**Saccharomyces cerevisiae YJR149W – Putative nitronate monooxygenase**

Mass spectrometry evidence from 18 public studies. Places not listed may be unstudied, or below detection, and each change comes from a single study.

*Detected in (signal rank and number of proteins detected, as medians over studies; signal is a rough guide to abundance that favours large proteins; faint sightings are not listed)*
- meiotic cells	no. 1500 of 2600 (1 study)
- cultured cells	no. 2100 of 4000 (13 studies, middle half 1800 to 2700)

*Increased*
- wild-type Saccharomyces cerevisiae cells grown in SCD medium | tunicamycin (4 h) vs untreated, in rpn4 deletion cells | 1.8-fold (n=4)
- Saccharomyces cerevisiae cells | ethanol vs glucose as carbon source, wild type | quantified only in WT ethanol (n=4)

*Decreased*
- Saccharomyces cerevisiae cells | 2 h recovery vs YPE growth, wild type | 1.9-fold (n=3)
- Saccharomyces cerevisiae cells | gid9 deletion vs wild type, both on ethanol | quantified only in WT ethanol (n=4)
- whole cells of Saccharomyces cerevisiae strain BY4741 | oleate vs glucose as carbon source | 1.9-fold (n=4)
- mitochondria isolated from Saccharomyces cerevisiae YPH499 cells | Sam37 S194E,S199E,T201E phosphomimetic mutant vs wild type, both at 37 °C | 1.8-fold (n=4)

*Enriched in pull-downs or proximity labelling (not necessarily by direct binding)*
- streptavidin pull-downs of desthiobiotin-labeled proteins from Saccharomyces cerevisiae cells | DestniID-Odc1 proximity labeling vs empty-vector control | quantified only in DestniID-Odc1 (n=3)